## Ccdc8, Coiled-coil domain-containing protein 8 homolog in Mus musculus

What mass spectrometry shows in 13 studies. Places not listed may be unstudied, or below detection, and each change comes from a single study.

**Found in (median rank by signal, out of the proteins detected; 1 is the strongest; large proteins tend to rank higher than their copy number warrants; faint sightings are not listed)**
mast cells	rank 2700 of 6600 (1 study)
retina	rank 3900 of 7300 (1 study)
posterior presomitic mesoderm	rank 3900 of 7400 (1 study)
anterior presomitic mesoderm	rank 4000 of 7500 (1 study)
ovary	rank 4400 of 7900 (1 study)
somites	rank 4300 of 7500 (1 study)
kidney glomerulus	rank 5000 of 8800 (1 study)
brain	rank 4600 of 7100 (2 studies, 2500 to 6600)
forebrain	rank 5200 of 7600 (1 study)
embryo head	rank 5100 of 7400 (1 study)

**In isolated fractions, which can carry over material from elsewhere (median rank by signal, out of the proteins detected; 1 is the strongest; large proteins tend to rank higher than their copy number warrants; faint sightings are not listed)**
pluripotent stem cells, chromatin	rank 660 of 5600 (1 study)

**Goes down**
Rbm20 P635L knock-in vs wild type [NP-40 soluble fraction of left ventricles of 14-17 week old mice]: 1.4x (n=6)
Rbm20 R636Q knock-in vs wild type [NP-40 soluble fraction of left ventricles of 14-17 week old mice]: 1.5x (n=6)
wild-type Citrobacter rodentium infection vs uninfected [intestinal epithelial cells isolated from the colon of mice]: 1.4x (n=2)
IgE and IL-33 vs untreated [cultured primary mouse mast cells]: 2.6x (n=4)
IL-4 and IL-33 vs untreated [cultured primary mouse mast cells]: 2.1x (n=4)
IgE, IL-4 and IL-33 vs untreated [cultured primary mouse mast cells]: 1.8x (n=4)

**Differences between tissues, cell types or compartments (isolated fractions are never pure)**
cTECs vs mTECs [Mus musculus]: 1.4x higher (n=3)